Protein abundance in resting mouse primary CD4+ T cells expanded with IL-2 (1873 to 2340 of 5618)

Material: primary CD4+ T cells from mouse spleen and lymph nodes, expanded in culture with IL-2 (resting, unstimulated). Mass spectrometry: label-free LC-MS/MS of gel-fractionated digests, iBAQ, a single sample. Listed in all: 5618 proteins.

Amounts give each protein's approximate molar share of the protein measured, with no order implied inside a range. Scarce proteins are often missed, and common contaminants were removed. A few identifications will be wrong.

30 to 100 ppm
symbol,accession,protein
Aaas,P58742,Aladin
Aamp,Q3TJ22,Angio-associated migratory cell protein
Aatf,Q9JKX4,Protein AATF
Abitram,Q80ZQ9,Protein Abitram
Ablim1,Q8K4G5,Actin-binding LIM protein 1
Abraxas2,Q3TCJ1,BRISC complex subunit Abraxas 2
Acbd3,Q8BMP6,Golgi resident protein GCP60
Acot9/Acot10,Q9R0X4,"Acyl-coenzyme A thioesterase 9, mitochondrial"
Acsl5,Q8JZR0,Long-chain-fatty-acid--CoA ligase 5
Adgre5,Q9Z0M6,Adhesion G protein-coupled receptor E5
Adissp,Q9D1K7,Adipose-secreted signaling protein
Afg2a,Q3UMC0,ATPase family gene 2 protein homolog A
Agps,Q8C0I1,"Alkyldihydroxyacetonephosphate synthase, peroxisomal"
Ahctf1,Q8CJF7,Protein ELYS
Ak4,Q9WUR9,"Adenylate kinase 4, mitochondrial"
Akt2,Q60823,RAC-beta serine/threonine-protein kinase
Ampd2,Q9DBT5,AMP deaminase 2
Ankfy1,Q810B6,Rabankyrin-5
Ankrd17,Q99NH0,Ankyrin repeat domain-containing protein 17
Anxa1,P10107,Annexin A1
Ap3b1,Q9Z1T1,AP-3 complex subunit beta-1
Ap3d1,O54774,AP-3 complex subunit delta-1
Apbb1ip,Q8R5A3,Amyloid beta A4 precursor protein-binding family B member 1-interacting protein
Apoo,Q9DCZ4,MICOS complex subunit Mic26
Apool,Q78IK4,MICOS complex subunit Mic27
Arfip1,G5E8V9,Arfaptin-1
Arih1,Q9Z1K5,E3 ubiquitin-protein ligase ARIH1
Arl2,Q9D0J4,ADP-ribosylation factor-like protein 2
Armc1,Q9D7A8,Armadillo repeat-containing protein 1
Arrb1,Q8BWG8,Beta-arrestin-1
Arrb2,Q91YI4,Beta-arrestin-2
Asl,Q91YI0,Argininosuccinate lyase
Aspscr1,Q8VBT9,Tether containing UBX domain for GLUT4
Atad3a,Q925I1,ATPase family AAA domain-containing protein 3A
Atp6v1d,P57746,V-type proton ATPase subunit D
Atp6v1f,Q9D1K2,V-type proton ATPase subunit F
Atp6v1h,Q8BVE3,V-type proton ATPase subunit H
Aurkb,O70126,Aurora kinase B
B4galnt1,Q09200,"Beta-1,4 N-acetylgalactosaminyltransferase 1"
Babam2,Q8K3W0,BRISC and BRCA1-A complex member 2
Bacc1,Q9DCT6,BPTF-associated chromatin complex component 1
Baz1b,Q9Z277,Tyrosine-protein kinase BAZ1B
Bin1,O08539,Myc box-dependent-interacting protein 1
Bms1,Q6PGF5,"BMS1 homolog, ribosome assembly protein (Yeast)"
Brcc3,P46737,Lys-63-specific deubiquitinase BRCC36
Brd2,Q7JJ13,Bromodomain-containing protein 2
Bri3bp,Q8BXV2,BRI3-binding protein
Carmil2,Q3V3V9,"Capping protein, Arp2/3 and myosin-I linker protein 2"
Ccdc25,Q78PG9,Coiled-coil domain-containing protein 25
Ccdc47,Q9D024,PAT complex subunit CCDC47
Ccm2,Q8K2Y9,Cerebral cavernous malformations protein 2 homolog
Cd44,P15379,CD44 antigen
Cd82,P40237,CD82 antigen
Cdc23,Q8BGZ4,Cell division cycle protein 23 homolog
Cdc40,Q9DC48,Pre-mRNA-processing factor 17
Cdk11b,P24788,Cyclin-dependent kinase 11B
Cdk12,Q14AX6,Cyclin-dependent kinase 12
Cdk4,P30285,Cyclin-dependent kinase 4
Celf1,P28659,CUGBP Elav-like family member 1
Cenpv,Q9CXS4,Centromere protein V
Cept1,Q8BGS7,Choline/ethanolaminephosphotransferase 1
Chaf1a,Q9QWF0,Chromatin assembly factor 1 subunit A
Chd8,Q09XV5,Chromodomain-helicase-DNA-binding protein 8
Chmp2a,Q9DB34,Charged multivesicular body protein 2a
Chmp6,P0C0A3,Charged multivesicular body protein 6
Cluh,Q5SW19,Clustered mitochondria protein homolog
Cmas,Q99KK2,N-acylneuraminate cytidylyltransferase
Cmtr1,Q9DBC3,Cap-specific mRNA (nucleoside-2'-O-)-methyltransferase 1
Coasy,Q9DBL7,Bifunctional coenzyme A synthase
Cops7a,Q9CZ04,COP9 signalosome complex subunit 7a
Cops7b,Q8BV13,COP9 signalosome complex subunit 7b
Cox20,Q9D7J4,"Cytochrome c oxidase assembly protein COX20, mitochondrial"
Cpsf3,Q9QXK7,Cleavage and polyadenylation specificity factor subunit 3
Cpsf4,Q8BQZ5,Cleavage and polyadenylation specificity factor subunit 4
Cpsf7,Q8BTV2,Cleavage and polyadenylation specificity factor subunit 7
Crabp2,P22935,Cellular retinoic acid-binding protein 2
Crnkl1,P63154,Crooked neck-like protein 1
Cstf1,Q99LC2,Cleavage stimulation factor subunit 1
Cstf3,Q99LI7,Cleavage stimulation factor subunit 3
Ctdp1,Q7TSG2,RNA polymerase II subunit A C-terminal domain phosphatase
Cul2,Q9D4H8,Cullin-2
Cwc22,Q8C5N3,Pre-mRNA-splicing factor CWC22 homolog
Cycs,P62897,"Cytochrome c, somatic"
Cyth1,Q9QX11,Cytohesin-1
Cytip,Q91VY6,Cytohesin-interacting protein
Dcp1a,Q91YD3,mRNA-decapping enzyme 1A
Dctn5,Q9QZB9,Dynactin subunit 5
Dctn6,Q9WUB4,Dynactin subunit 6
Ddx18,Q8K363,ATP-dependent RNA helicase DDX18
Ddx27,Q921N6,Probable ATP-dependent RNA helicase DDX27
Ddx47,Q9CWX9,Probable ATP-dependent RNA helicase DDX47
Decr1,Q9CQ62,"2,4-dienoyl-CoA reductase [(3E)-enoyl-CoA-producing], mitochondrial"
Dera,Q91YP3,Deoxyribose-phosphate aldolase
Dguok,Q9QX60,"Deoxyguanosine kinase, mitochondrial"
Dhrs1,Q99L04,Dehydrogenase/reductase SDR family member 1
Dhx29,Q6PGC1,ATP-dependent RNA helicase DHX29
Dhx36,Q8VHK9,ATP-dependent DNA/RNA helicase DHX36
Dhx38,Q80X98,Pre-mRNA-splicing factor ATP-dependent RNA helicase PRP16
Dido1,Q8C9B9,Death-inducer obliterator 1
Dnajc5,P60904,DnaJ homolog subfamily C member 5
Dnmt3a,O88508,DNA (cytosine-5)-methyltransferase 3A
Dok2,O70469,Docking protein 2
Dph5,Q9CWQ0,Diphthine methyl ester synthase
Dpm1,O70152,Dolichol-phosphate mannosyltransferase subunit 1
Dpp9,Q8BVG4,Dipeptidyl peptidase 9
Drg2,Q9QXB9,Developmentally-regulated GTP-binding protein 2
Ebna1bp2,Q9D903,Probable rRNA-processing protein EBP2
Eed,Q921E6,Polycomb protein EED
Ehd1,Q9WVK4,EH domain-containing protein 1
Eif1a,Q60872,Eukaryotic translation initiation factor 1A
Eif1ad,Q3THJ3,Probable RNA-binding protein EIF1AD
Eif2b3,B1AUN2,Translation initiation factor eIF2B subunit gamma
Eif2b4,Q61749,Translation initiation factor eIF2B subunit delta
Elac2,Q80Y81,Zinc phosphodiesterase ELAC protein 2
Emc1,Q8C7X2,ER membrane protein complex subunit 1
Emc2,Q9CRD2,ER membrane protein complex subunit 2
Enoph1,Q8BGB7,Enolase-phosphatase E1
Eps15,P42567,Epidermal growth factor receptor substrate 15
Erg28,Q9ERY9,Ergosterol biosynthetic protein 28 homolog
Etfdh,Q921G7,"Electron transfer flavoprotein-ubiquinone oxidoreductase, mitochondrial"
Ethe1,Q9DCM0,"Persulfide dioxygenase ETHE1, mitochondrial"
Ezh2,Q61188,Histone-lysine N-methyltransferase EZH2
Fadd,Q61160,FAS-associated death domain protein
Faf2,Q3TDN2,FAS-associated factor 2
Fam136a,Q9CR98,Protein FAM136A
Fam3c,Q91VU0,Protein FAM3C
Fam50a,Q9WV03,Protein FAM50A
Fanci,Q8K368,Fanconi anemia group I protein homolog
Far1,Q922J9,Fatty acyl-CoA reductase 1
Fkbp15,Q6P9Q6,FK506-binding protein 15
Flnb,Q80X90,Filamin-B
Foxk1,P42128,Forkhead box protein K1
Foxp1,P58462,Forkhead box protein P1
Ftsj3,Q9DBE9,pre-rRNA 2'-O-ribose RNA methyltransferase FTSJ3
Fundc2,Q9D6K8,FUN14 domain-containing protein 2
G3bp2,P97379,Ras GTPase-activating protein-binding protein 2
Gak,Q99KY4,Cyclin-G-associated kinase
Galk2,Q68FH4,N-acetylgalactosamine kinase
Gapvd1,Q6PAR5,GTPase-activating protein and VPS9 domain-containing protein 1
Gatad2a,Q8CHY6,Transcriptional repressor p66 alpha
Gatd1,Q8BFQ8,Glutamine amidotransferase-like class 1 domain-containing protein 1
Gcat,O88986,"2-amino-3-ketobutyrate coenzyme A ligase, mitochondrial"
Gemin5,Q8BX17,Gem-associated protein 5
Gigyf2,Q6Y7W8,GRB10-interacting GYF protein 2
Gimap1,P70224,GTPase IMAP family member 1
Gins3,Q9CY94,DNA replication complex GINS protein PSF3
Gins4,Q99LZ3,DNA replication complex GINS protein SLD5
Glyr1,Q922P9,Cytokine-like nuclear factor N-PAC
Gmds,Q8K0C9,"GDP-mannose 4,6 dehydratase"
Gmppb,Q8BTZ7,Mannose-1-phosphate guanylyltransferase catalytic subunit beta
Gnl3,Q8CI11,Guanine nucleotide-binding protein-like 3
Golph3,Q9CRA5,Golgi phosphoprotein 3
Gosr2,O35166,Golgi SNAP receptor complex member 2
Gpd1l,Q3ULJ0,Glycerol-3-phosphate dehydrogenase 1-like protein
Gpd2,Q64521,"Glycerol-3-phosphate dehydrogenase, mitochondrial"
Grwd1,Q810D6,Glutamate-rich WD repeat-containing protein 1
H1-1,P43275,Histone H1.1
H1-3,P43277,Histone H1.3
H1-4,P43274,Histone H1.4
Hdac7,Q8C2B3,Histone deacetylase 7
Hddc2,Q3SXD3,5'-deoxynucleotidase HDDC2
Hdgfl2,Q3UMU9,Hepatoma-derived growth factor-related protein 2
Helz2,E9QAM5,3'-5' exoribonuclease HELZ2
Herc4,Q6PAV2,Probable E3 ubiquitin-protein ligase HERC4
Hexim1,Q8R409,Protein HEXIM1
Hmbs,P22907,Porphobilinogen deaminase
Hmgn5,Q9JL35,High mobility group nucleosome-binding domain-containing protein 5
Hnrnph3,D3YWT1,Heterogeneous nuclear ribonucleoprotein H3
Hp1bp3,Q3TEA8,Heterochromatin protein 1-binding protein 3
Hpf1,Q8CFE2,Histone PARylation factor 1
Hsd17b8,P50171,(3R)-3-hydroxyacyl-CoA dehydrogenase
Hsdl1,Q8BTX9,Inactive hydroxysteroid dehydrogenase-like protein 1
Hspbp1,Q99P31,Hsp70-binding protein 1
Htatsf1,Q8BGC0,17S U2 SnRNP complex component HTATSF1
Ifitm1,Q9D103,Interferon-induced transmembrane protein 1
Ifitm2,Q99J93,Interferon-induced transmembrane protein 2
Ifitm3,Q9CQW9,Interferon-induced transmembrane protein 3
Igf2r,Q07113,Cation-independent mannose-6-phosphate receptor
Ikbkb,O88351,Inhibitor of nuclear factor kappa-B kinase subunit beta
Ilkap,Q8R0F6,Integrin-linked kinase-associated serine/threonine phosphatase 2C
Imp3,Q921Y2,U3 small nucleolar ribonucleoprotein protein IMP3
Imp4,Q8VHZ7,U3 small nucleolar ribonucleoprotein protein IMP4
Inpp1,P49442,Inositol polyphosphate 1-phosphatase
Ints1,Q6P4S8,Integrator complex subunit 1
Irf2bp2,E9Q1P8,Interferon regulatory factor 2-binding protein 2
Irgm1,Q60766,Immunity-related GTPase family M protein 1
Itgb3,O54890,Integrin beta-3
Itgb7,P26011,Integrin beta-7
Ivd,Q9JHI5,"Isovaleryl-CoA dehydrogenase, mitochondrial"
Jpt1,P97825,Jupiter microtubule associated homolog 1
Kdelr1,Q99JH8,ER lumen protein-retaining receptor 1
Kdm1a,Q6ZQ88,Lysine-specific histone demethylase 1A
Kdm3b,Q6ZPY7,Lysine-specific demethylase 3B
Kif21b,Q9QXL1,Kinesin-like protein KIF21B
Kif22,Q3V300,Kinesin-like protein KIF22
Kif2a,P28740,Kinesin-like protein KIF2A
Kif2c,Q922S8,Kinesin-like protein KIF2C
Kifc1,Q9QWT9,Kinesin-like protein KIFC1
Kpna1,Q60960,Importin subunit alpha-5
Lactb2,Q99KR3,Endoribonuclease LACTB2
Lage3,Q9CR70,EKC/KEOPS complex subunit Lage3
Ldah,Q8BVA5,Lipid droplet-associated hydrolase
Lgals7,O54974,Galectin-7
Lims1,Q99JW4,LIM and senescent cell antigen-like-containing domain protein 1
Llph,Q9D945,Protein LLP homolog
Lrrc40,Q9CRC8,Leucine-rich repeat-containing protein 40
Lzic,Q8K3C3,Protein LZIC
Macrod1,Q922B1,ADP-ribose glycohydrolase MACROD1
Man2b1,O09159,Lysosomal alpha-mannosidase
Map4k1,P70218,Mitogen-activated protein kinase kinase kinase kinase 1
Mdn1,A2ANY6,Midasin
Meaf6,Q2VPQ9,Chromatin modification-related protein MEAF6
Mecr,Q9DCS3,"Enoyl-[acyl-carrier-protein] reductase, mitochondrial"
Metap2,O08663,Methionine aminopeptidase 2
Mfap1,Q9CQU1,Microfibrillar-associated protein 1
Mff,Q6PCP5,Mitochondrial fission factor
Mms19,Q9D071,MMS19 nucleotide excision repair protein homolog
Mre11,Q61216,Double-strand break repair protein MRE11
Mrpl1,Q99N96,Large ribosomal subunit protein uL1m
Mrpl10,Q3TBW2,Large ribosomal subunit protein uL10m
Mrpl13,Q9D1P0,Large ribosomal subunit protein uL13m
Mrpl23,O35972,Large ribosomal subunit protein uL23m
Mrpl42,Q9CPV3,Large ribosomal subunit protein mL42
Mrpl46,Q9EQI8,Large ribosomal subunit protein mL46
Mrps10,Q80ZK0,Small ribosomal subunit protein uS10m
Mrps16,Q9CPX7,Small ribosomal subunit protein bS16m
Mrps17,Q9CQE3,Small ribosomal subunit protein uS17m
Mrps25,Q9D125,Small ribosomal subunit protein mS25
Mrps28,Q9CY16,Small ribosomal subunit protein bS1m
Mrps34,Q9JIK9,Small ribosomal subunit protein mS34
Mrps7,Q80X85,Small ribosomal subunit protein uS7m
Mtdh,Q80WJ7,Protein LYRIC
Mthfd2,P18155,"Bifunctional methylenetetrahydrofolate dehydrogenase/cyclohydrolase, mitochondrial"
Mtnd1,P03888,NADH-ubiquinone oxidoreductase chain 1
Mtx1,P47802,Metaxin-1
Myh14,Q6URW6,Myosin-14
Myo9b,E9PZW8,Myosin IXb
Naa40,Q8VE10,N-alpha-acetyltransferase 40
Ncbp3,Q8BZR9,Nuclear cap-binding protein subunit 3
Ncoa5,Q91W39,Nuclear receptor coactivator 5
Ncor1,Q60974,Nuclear receptor corepressor 1
Ndrg2,Q9QYG0,Protein NDRG2
Ndufa1,O35683,NADH dehydrogenase [ubiquinone] 1 alpha subcomplex subunit 1
Ndufa10,Q99LC3,"NADH dehydrogenase [ubiquinone] 1 alpha subcomplex subunit 10, mitochondrial"
Ndufa7,Q9Z1P6,NADH dehydrogenase [ubiquinone] 1 alpha subcomplex subunit 7
Ndufs4,Q9CXZ1,"NADH dehydrogenase [ubiquinone] iron-sulfur protein 4, mitochondrial"
Nelfb,Q8C4Y3,Negative elongation factor B
Nfyb,P63139,Nuclear transcription factor Y subunit beta
Nfyc,P70353,Nuclear transcription factor Y subunit gamma
Ngly1,Q9JI78,Peptide-N(4)-(N-acetyl-beta-glucosaminyl)asparagine amidase
Nif3l1,Q9EQ80,NIF3-like protein 1
Nipsnap2,O55126,Protein NipSnap homolog 2
Nmi,O35309,N-myc-interactor
Noc4l,Q8BHY2,Nucleolar complex protein 4 homolog
Nol6,Q8R5K4,Nucleolar protein 6
Nol7,Q9D7Z3,U3 small nucleolar RNA-associated protein NOL7
Nop2,Q922K7,28S rRNA (cytosine-C(5))-methyltransferase
Nosip,Q9D6T0,Nitric oxide synthase-interacting protein
Nucb1,Q02819,Nucleobindin-1
Nudt3,Q9JI46,Diphosphoinositol polyphosphate phosphohydrolase 1
Nup43,P59235,Nucleoporin Nup43
Nup85,Q8R480,Nuclear pore complex protein Nup85
Nup88,Q8CEC0,Nuclear pore complex protein Nup88
Nusap1,Q9ERH4,Nucleolar and spindle-associated protein 1
Ociad1,Q9CRD0,OCIA domain-containing protein 1
Osbp,Q3B7Z2,Oxysterol-binding protein 1
Ovca2,Q9D7E3,Esterase OVCA2
P10404,P10404,MLV-related proviral Env polyprotein
Pabpc4,Q6PHQ9,Polyadenylate-binding protein
Pak1ip1,Q9DCE5,p21-activated protein kinase-interacting protein 1
Papola,Q61183,Poly(A) polymerase alpha
Pcyt2,Q922E4,Ethanolamine-phosphate cytidylyltransferase
Pea15,Q62048,Astrocytic phosphoprotein PEA-15
Pes1,Q9EQ61,Pescadillo homolog
Pex11b,Q9Z210,Peroxisomal membrane protein 11B
Pfkm,P47857,"ATP-dependent 6-phosphofructokinase, muscle type"
Pgm2,Q7TSV4,Phosphopentomutase
Pi4ka,E9Q3L2,Phosphatidylinositol 4-kinase alpha
Pik3r1,P26450,Phosphatidylinositol 3-kinase regulatory subunit alpha
Plpbp,Q9Z2Y8,Pyridoxal phosphate homeostasis protein
Pmpca,Q9DC61,Mitochondrial-processing peptidase subunit alpha
Pnkp,Q9JLV6,Bifunctional polynucleotide phosphatase/kinase
Poldip3,Q8BG81,Polymerase delta-interacting protein 3
Polr2d,Q9D7M8,DNA-directed RNA polymerase II subunit RPB4
Polr2i,P60898,DNA-directed RNA polymerase II subunit RPB9
Por,P37040,NADPH--cytochrome P450 reductase
Ppat,Q8CIH9,Amidophosphoribosyltransferase
Ppie,Q9QZH3,Peptidyl-prolyl cis-trans isomerase E
Ppig,A2AR02,Peptidyl-prolyl cis-trans isomerase G
Ppil2,Q9D787,RING-type E3 ubiquitin-protein ligase PPIL2
Ppil3,Q9D6L8,Peptidyl-prolyl cis-trans isomerase-like 3
Ppm1f,Q8CGA0,Protein phosphatase 1F
Ppp1r18,Q8BQ30,Phostensin
Ppp1r9b,Q6R891,Neurabin-2
Ppp2r5a,Q6PD03,Serine/threonine-protein phosphatase 2A 56 kDa regulatory subunit alpha isoform
Ppp3ca,P63328,Protein phosphatase 3 catalytic subunit alpha
Ppp4r2,Q0VGB7,Serine/threonine-protein phosphatase 4 regulatory subunit 2
Ppp4r3a,Q6P2K6,Serine/threonine-protein phosphatase 4 regulatory subunit 3A
Prkaa1,Q5EG47,5'-AMP-activated protein kinase catalytic subunit alpha-1
Prkab1,Q9R078,5'-AMP-activated protein kinase subunit beta-1
Prkag1,O54950,5'-AMP-activated protein kinase subunit gamma-1
Prkar2a,P12367,cAMP-dependent protein kinase type II-alpha regulatory subunit
Prkca,P20444,Protein kinase C alpha type
Prkcq,Q02111,Protein kinase C theta type
Prpf3,Q922U1,U4/U6 small nuclear ribonucleoprotein Prp3
Prpf38b,Q80SY5,Pre-mRNA-splicing factor 38B
Prpsap1,Q9D0M1,Phosphoribosyl pyrophosphate synthase-associated protein 1
Prpsap2,Q8R574,Phosphoribosyl pyrophosphate synthase-associated protein 2
Prxl2a,Q9CYH2,Peroxiredoxin-like 2A
Psap,Q61207,Prosaposin
Psme3ip1,Q91WE2,PSME3-interacting protein
Psmf1,Q8BHL8,Proteasome inhibitor PI31 subunit
Psmg2,Q9EST4,Proteasome assembly chaperone 2
Pstpip1,P97814,Proline-serine-threonine phosphatase-interacting protein 1
Ptk2b,Q9QVP9,Protein-tyrosine kinase 2-beta
Ptp4a2,O70274,Protein tyrosine phosphatase type IVA 2
Ptpn11,P35235,Tyrosine-protein phosphatase non-receptor type 11
Ptpn7,Q8BUM3,Tyrosine-protein phosphatase non-receptor type 7
Pwp1,Q99LL5,Periodic tryptophan protein 1 homolog
Pym1,Q8CHP5,Partner of Y14 and mago
Q6PIU9,Q6PIU9,Uncharacterized protein FLJ45252 homolog
Qrich1,Q3UA37,Transcriptional regulator QRICH1
Rab18,P35293,Ras-related protein Rab-18
Rab4b,Q91ZR1,Ras-related protein Rab-4B
Rab5b,P61021,Ras-related protein Rab-5B
Rab9a,Q9R0M6,Ras-related protein Rab-9A
Rad23a,P54726,UV excision repair protein RAD23 homolog A
Rala,P63321,Ras-related protein Ral-A
Rassf2,Q8BMS9,Ras association domain-containing protein 2
Rbbp5,Q8BX09,Retinoblastoma-binding protein 5
Rbm12,Q8R4X3,RNA-binding protein 12
Rdh11,Q9QYF1,Retinol dehydrogenase 11
Rfc1,P35601,Replication factor C subunit 1
Rheb,Q921J2,GTP-binding protein Rheb
Rhof,Q8BYP3,Rho-related GTP-binding protein RhoF
Rida,P52760,2-iminobutanoate/2-iminopropanoate deaminase
Rmi2,Q3UPE3,RecQ-mediated genome instability protein 2
Rnaseh2c,Q9CQ18,Ribonuclease H2 subunit C
Rnaset2b,Q5FWA0,Ribonuclease T2
Rnf114,Q9ET26,E3 ubiquitin-protein ligase RNF114
Rnf20,Q5DTM8,E3 ubiquitin-protein ligase BRE1A
Rnf40,Q3U319,E3 ubiquitin-protein ligase BRE1B
Rpl29,P47915,Large ribosomal subunit protein eL29
Rpp30,O88796,Ribonuclease P protein subunit p30
Rps6ka1,P18653,Ribosomal protein S6 kinase alpha-1
Rraga/Rragb,Q80X95,Ras-related GTP-binding protein A
Rrbp1,Q99PL5,Ribosome-binding protein 1
Rrp1,P56183,Ribosomal RNA processing protein 1 homolog A
Rrp1b,Q91YK2,Ribosomal RNA processing protein 1 homolog B
Rrp9,Q91WM3,U3 small nucleolar RNA-interacting protein 2
Rsf1,E9PWW9,Remodeling and spacing factor 1
Rtf1,A2AQ19,RNA polymerase-associated protein RTF1 homolog
Saal1,Q9D2C2,Protein SAAL1
Sacm1l,Q9EP69,Phosphatidylinositol-3-phosphatase SAC1
Sbf1,Q6ZPE2,Myotubularin-related protein 5
Sbno1,Q689Z5,Protein strawberry notch homolog 1
Scaf4,Q7TSH6,SR-related and CTD-associated factor 4
Scaf8,Q6DID3,SR-related and CTD-associated factor 8
Scamp2,Q9ERN0,Secretory carrier-associated membrane protein 2
Scly,Q9JLI6,Selenocysteine lyase
Scrib,Q80U72,Protein scribble homolog
Sec23a,Q01405,Protein transport protein Sec23A
Sec24b,Q80ZX0,"SEC24 homolog B, COPII coat complex component"
Seh1l,Q8R2U0,Nucleoporin SEH1
Selenbp1/Selenbp2,P17563,Methanethiol oxidase
Selplg,Q62170,P-selectin glycoprotein ligand 1
Sema4d,O09126,Semaphorin-4D
Serpinb6,Q60854,Serpin B6
Setd3,Q91WC0,Actin-histidine N-methyltransferase
Sh3gl1,Q62419,Endophilin-A2
Sigirr,Q9JLZ8,Single Ig IL-1-related receptor
Skap1,Q3UUV5,Src kinase-associated phosphoprotein 1
Skic2,Q6NZR5,Superkiller complex protein 2
Skic3,F8VPK0,Superkiller complex protein 3
Slc1a5,P51912,Neutral amino acid transporter B(0)
Slc25a1,Q8JZU2,"Tricarboxylate transport protein, mitochondrial"
Slc25a10,Q9QZD8,Mitochondrial dicarboxylate carrier
Slc25a20,Q9Z2Z6,Mitochondrial carnitine/acylcarnitine carrier protein
Slc2a1,P17809,"Solute carrier family 2, facilitated glucose transporter member 1"
Slc7a5,Q9Z127,Large neutral amino acids transporter small subunit 1
Slk,O54988,STE20-like serine/threonine-protein kinase
Smad2,Q62432,Mothers against decapentaplegic homolog 2
Smim11,Q99J19,Small integral membrane protein 11
Smn1,P97801,Survival motor neuron protein
Smndc1,Q8BGT7,Survival of motor neuron-related-splicing factor 30
Smyd5,Q3TYX3,Protein-lysine N-trimethyltransferase SMYD5
Snap23,O09044,Synaptosomal-associated protein 23
Snx6,Q6P8X1,Sorting nexin-6
Spc25,Q3UA16,Kinetochore protein Spc25
Srek1,Q8BZX4,Splicing regulatory glutamine/lysine-rich protein 1
Stag1,Q9D3E6,Cohesin subunit SA-1
Stat4,P42228,Signal transducer and activator of transcription 4
Stat5a,P42230,Signal transducer and activator of transcription 5A
Stat6,P52633,Signal transducer and transcription activator 6
Strn,O55106,Striatin
Suz12,Q80U70,Polycomb protein Suz12
Swi5,Q8K3D3,DNA repair protein SWI5 homolog
Synj2bp,Q9D6K5,Synaptojanin-2-binding protein
Taco1,Q8K0Z7,Translational activator of cytochrome c oxidase 1
Taok3,Q8BYC6,Serine/threonine-protein kinase TAO3
Tbc1d15,Q9CXF4,TBC1 domain family member 15
Tbcb,Q9D1E6,Tubulin-folding cofactor B
Tfam,P40630,"Transcription factor A, mitochondrial"
Thoc6,Q5U4D9,THO complex subunit 6 homolog
Timeless,Q9R1X4,Protein timeless homolog
Timm17b,Q9Z0V7,Mitochondrial import inner membrane translocase subunit Tim17-B
Tmco1,Q921L3,Calcium load-activated calcium channel
Tmed5,Q9CXE7,Transmembrane emp24 domain-containing protein 5
Tmem33,Q9CR67,Transmembrane protein 33
Tmx1,Q8VBT0,Thioredoxin-related transmembrane protein 1
Tnfrsf18,O35714,Tumor necrosis factor receptor superfamily member 18
Tnpo2,Q99LG2,Transportin-2
Tomm20,Q9DCC8,Mitochondrial import receptor subunit TOM20 homolog
Top1,Q04750,DNA topoisomerase 1
Tp53bp1,P70399,TP53-binding protein 1
Tpd52,Q62393,Tumor protein D52
Tpp1,O89023,Tripeptidyl-peptidase 1
Tprkb,Q8QZZ7,EKC/KEOPS complex subunit Tprkb
Tpx2,A2APB8,Targeting protein for Xklp2
Trac,P01849,T-cell receptor alpha chain constant
Tradd,Q3U0V2,Tumor necrosis factor receptor type 1-associated DEATH domain protein
Tram1,Q91V04,Translocating chain-associated membrane protein 1
Trbc1,P01852,T-cell receptor beta-1 chain C region
Trim33,Q99PP7,E3 ubiquitin-protein ligase TRIM33
Trmt2a,Q8BNV1,tRNA (uracil-5-)-methyltransferase homolog A
Trnt1,Q8K1J6,"CCA tRNA nucleotidyltransferase 1, mitochondrial"
Tspo,P50637,Translocator protein
Ttc33,Q9D6K7,Tetratricopeptide repeat protein 33
Ttc9c,Q810A3,Tetratricopeptide repeat protein 9C
Tubg1/Tubg2,P83887,Tubulin gamma-1 chain
Txndc5,Q91W90,Thioredoxin domain-containing protein 5
Txnl4a,P83877,Thioredoxin-like protein 4A
Uba3,Q8C878,NEDD8-activating enzyme E1 catalytic subunit
Ubash3a,Q3V3E1,Ubiquitin-associated and SH3 domain-containing protein A
Ube2v2,Q9D2M8,Ubiquitin-conjugating enzyme E2 variant 2
Ube4b,Q9ES00,Ubiquitin conjugation factor E4 B
Ubqln2,Q9QZM0,Ubiquilin-2
Ubxn1,Q922Y1,UBX domain-containing protein 1
Uck2,Q99PM9,Uridine-cytidine kinase 2
Ugp2,Q91ZJ5,UTP--glucose-1-phosphate uridylyltransferase
Usp15,Q8R5H1,Ubiquitin carboxyl-terminal hydrolase 15
Usp19,Q3UJD6,Ubiquitin carboxyl-terminal hydrolase 19
Usp4,P35123,Ubiquitin carboxyl-terminal hydrolase 4
Utp15,Q8C7V3,U3 small nucleolar RNA-associated protein 15 homolog
Utp18,Q5SSI6,U3 small nucleolar RNA-associated protein 18 homolog
Vac14,Q80WQ2,Protein VAC14 homolog
Vapb,Q9QY76,Vesicle-associated membrane protein-associated protein B
Virma,A2AIV2,Protein virilizer homolog
Vkorc1,Q9CRC0,Vitamin K epoxide reductase complex subunit 1
Vma21,Q78T54,Vacuolar ATPase assembly integral membrane protein Vma21
Wbp2,P97765,WW domain-binding protein 2
Wdhd1,P59328,WD repeat and HMG-box DNA-binding protein 1
Wdr3,Q8BHB4,WD repeat-containing protein 3
Wdr36,Q3TAQ9,WD repeat domain 36
Wdr75,Q3U821,WD repeat-containing protein 75
Wipf1,Q8K1I7,WAS/WASL-interacting protein family member 1
Xab2,Q9DCD2,Pre-mRNA-splicing factor SYF1
Zbp1,Q9QY24,Z-DNA-binding protein 1
Zc3h11a,Q6NZF1,Zinc finger CCCH domain-containing protein 11A
Zfr,O88532,Zinc finger RNA-binding protein
Zmat2,Q9CPW7,Zinc finger matrin-type protein 2
Znf622,Q91VY9,Cytoplasmic 60S subunit biogenesis factor ZNF622
Znf638,Q61464,Zinc finger protein 638
Znf706,Q9D115,Zinc finger protein 706
Znrd2,P56873,Protein ZNRD2
Zpr1,Q62384,Zinc finger protein ZPR1
Zranb2,Q9R020,Zinc finger Ran-binding domain-containing protein 2
Zw10,O54692,Centromere/kinetochore protein zw10 homolog